== AARSD1 (Alanyl-tRNA synthetase domain containing 1) in Equus caballus ==

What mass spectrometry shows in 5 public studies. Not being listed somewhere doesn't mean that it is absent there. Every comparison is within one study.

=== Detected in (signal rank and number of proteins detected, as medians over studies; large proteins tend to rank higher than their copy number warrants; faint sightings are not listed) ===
- left atrium  rank 440 of 2800 (2 studies, 360 to 520)
- right atrium  rank 460 of 3000 (1 study)
- left ventricle  rank 520 of 2700 (1 study)
- articular cartilage  rank 770 of 3000 (1 study)
- common digital extensor tendon  rank 1300 of 3800 (1 study)
- myofibroblasts  rank 1300 of 3200 (1 study)
- superficial digital flexor tendon  rank 1500 of 4600 (1 study)
- deep digital flexor tendon  rank 1600 of 3900 (1 study)